**2-oxoadipate dioxygenase/decarboxylase (ydcJ), Escherichia coli [P76097]**

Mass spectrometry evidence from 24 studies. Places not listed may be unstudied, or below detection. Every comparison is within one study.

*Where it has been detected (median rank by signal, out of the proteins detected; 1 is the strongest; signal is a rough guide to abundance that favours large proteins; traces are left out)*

biofilm: rank 610 of 2100 (2 studies, 460 to 750)
adhered cells: rank 490 of 1000 (1 study)
cultured cells: rank 920 of 2000 (18 studies, middle half 820 to 1300)
cultured cells (Escherichia coli with Escherichia phage hildybeyeler): rank 1000 of 2400 (1 study)

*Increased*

Escherichia coli K-12 MG1655 cultures | 5x rnpA49 amplification vs rnpA49 parent, both at 40 C | 2x (n=2)
Escherichia coli BW25113 cells grown in Mueller Hinton broth, exponential phase | tolC ybjP double deletion vs wild type, exponential phase | 2.8x (n=3)

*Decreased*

Escherichia coli W3110 Δrha cells carrying a rhamnose-inducible expression vector, grown in LB | periplasmic hGH production (Hbp signal peptide) vs empty vector | quantified only in empty vector (n=3)
Escherichia coli W3110 Δrha cells carrying a rhamnose-inducible expression vector, grown in LB | periplasmic hGH production (OmpA signal peptide) vs empty vector | quantified only in empty vector (n=3)
Escherichia coli K-12 MG1655 cells grown in MOPS glucose minimal medium | aerobic vs anaerobic growth, wild type | 3.6x (n=3)
Escherichia coli K-12 cells growing in LB | 90 min outgrowth vs stationary phase (0 min) | 3.1x (n=2)
Escherichia coli K-12 MG1655 cells grown in Gutnick minimal medium and nitrogen-starved for 24 h | hfq deletion vs wild type | 1.7x (n=3)
engineered formatotrophic Escherichia coli K4 strains carrying the mevalonate pathway plasmid | evolved K4Me2 vs K4e parental strain, during mevalonate production | 3.8x (n=4)
Escherichia coli BLR(DE3) cells grown in Luria Bertani broth | stationary phase (22 h) vs exponential phase (3 h) | 5.4x (n=5)